== WTAP – Female-lethal(2)D homolog, Bos taurus ==

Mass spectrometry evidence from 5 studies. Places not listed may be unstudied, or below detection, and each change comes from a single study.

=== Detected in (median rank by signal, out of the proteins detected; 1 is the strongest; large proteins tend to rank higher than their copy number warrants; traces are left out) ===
• 8-12 cell embryo | rank 350 of 1600 (1 study)
• 4-6 cell embryo | rank 370 of 1600 (1 study)
• embryo | rank 970 of 1700 (1 study)
• submandibular gland | rank 1500 of 3100 (1 study)
• blastocyst | rank 1300 of 2000 (1 study)
• testis | rank 2300 of 4400 (1 study)
• MDBK cells | rank 2100 of 3100 (1 study)
• MDBK cells (Bos taurus with Caprine alphaherpesvirus 1) | rank 2200 of 3100 (1 study)